# Cog1 – Conserved oligomeric Golgi complex subunit 1, Drosophila melanogaster

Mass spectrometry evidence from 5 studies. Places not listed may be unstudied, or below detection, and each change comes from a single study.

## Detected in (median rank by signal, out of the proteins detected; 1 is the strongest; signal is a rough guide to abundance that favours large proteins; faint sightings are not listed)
  midgut: rank 1500 of 2400 (1 study)
  S2R+ cells: rank 2400 of 4200 (1 study)
  testis: rank 3000 of 5700 (1 study)

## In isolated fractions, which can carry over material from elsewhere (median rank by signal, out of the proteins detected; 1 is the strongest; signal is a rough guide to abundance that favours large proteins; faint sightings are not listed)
  S2 cells, lipid droplets: rank 980 of 4100 (1 study)

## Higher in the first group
  dissected guts of adult female Drosophila melanogaster; P. entomophila infection (16 h) vs uninfected: 1.5x (n=5)